## Rpn11 (26S proteasome non-ATPase regulatory subunit 14), Drosophila melanogaster

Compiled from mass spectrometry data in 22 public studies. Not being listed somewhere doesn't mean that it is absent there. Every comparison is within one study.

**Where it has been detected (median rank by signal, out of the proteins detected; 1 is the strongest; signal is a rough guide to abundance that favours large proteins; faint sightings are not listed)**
  preblastoderm embryo extract  rank 210 of 2500 (1 study)
  testis  rank 490 of 5700 (1 study)
  S2R+ cells  rank 500 of 4200 (1 study)
  prepupa  rank 680 of 6900 (1 study)
  larva  rank 780 of 5100 (2 studies, 580 to 990)
  embryo  rank 450 of 1600 (1 study)
  head  rank 820 of 4600 (4 studies, 560 to 1400)
  S2 cells  rank 450 of 1400 (1 study)
  S2 cells (Drosophila melanogaster with Cricket paralysis virus)  rank 460 of 1400 (1 study)
  whole body  rank 760 of 3100 (3 studies, 680 to 1100)
  flight muscle  rank 640 of 2200 (1 study)
  midgut  rank 840 of 1900 (2 studies, 800 to 870)
  male accessory gland  rank 870 of 1500 (1 study)
  female reproductive tract  rank 920 of 1700 (1 study)

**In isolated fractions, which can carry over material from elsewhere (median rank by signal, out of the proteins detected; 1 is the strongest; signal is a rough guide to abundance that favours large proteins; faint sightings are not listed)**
  L2-4 cells, cytoplasm  rank 240 of 3300 (1 study)
  L2-4 cells, soluble nuclear extract  rank 400 of 3800 (1 study)
  L2-4 cells, membranes  rank 410 of 3900 (1 study)
  L2-4 cells, chromatin  rank 600 of 3400 (1 study)
  brain, mitochondria  rank 580 of 2000 (1 study)

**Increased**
  dissected guts of adult male Drosophila melanogaster | P. entomophila infection (6 h) vs uninfected | 1.7-fold (n=5)
  dissected guts of adult male Drosophila melanogaster | P. entomophila infection (16 h) vs uninfected | 2.4-fold (n=5)
  dissected guts of adult female Drosophila melanogaster | P. entomophila infection (16 h) vs uninfected | 3.5-fold (n=5)

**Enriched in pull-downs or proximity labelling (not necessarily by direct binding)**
  NeutrAvidin pull-downs of biotinylated proteins from fat body of Drosophila melanogaster larvae 0 h after wing imaginal disc ablation | cytosolic V5-TurboID vs lacZ without TurboID | 3.9-fold (n=3)
  streptavidin pull-downs from testes lysates of Drosophila expressing GFP nanobody-TurboID | Cmb:GFP with GFP nanobody-TurboID vs flies without Cmb:GFP | 2.9-fold (n=3)